**Pseudomonas aeruginosa Putrescine/agmatine-binding protein (PA2592) [Q9I0P5]**

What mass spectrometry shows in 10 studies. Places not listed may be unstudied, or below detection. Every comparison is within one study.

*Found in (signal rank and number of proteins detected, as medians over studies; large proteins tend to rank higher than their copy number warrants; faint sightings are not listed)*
cultured cells	no. 1300 of 3800 (5 studies, 690 to 2000)
cultured cells (Pseudomonas aeruginosa with Pseudomonas phage phiKZ)	no. 1600 of 3000 (2 studies, 1100 to 2100)

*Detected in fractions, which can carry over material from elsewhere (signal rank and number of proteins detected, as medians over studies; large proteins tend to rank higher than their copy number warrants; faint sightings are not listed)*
cultured cells, cell surface	no. 250 of 930 (1 study)
cultured cells, membranes	no. 960 of 3600 (1 study)

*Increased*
hydrogen peroxide (2 h) vs untreated 2 h control [Pseudomonas aeruginosa clinical isolate LESB58 grown in cation-adjusted Mueller-Hinton broth]: 4.7x (n=4)
oxaborole-resistant mutant 10 vs wild type [Pseudomonas aeruginosa cultured in LB medium to early stationary phase]: 1.8x (n=4)

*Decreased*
carbenicillin (4 h) vs untreated 4 h control [Pseudomonas aeruginosa clinical isolate LESB58 grown in cation-adjusted Mueller-Hinton broth]: 2.2x (n=4)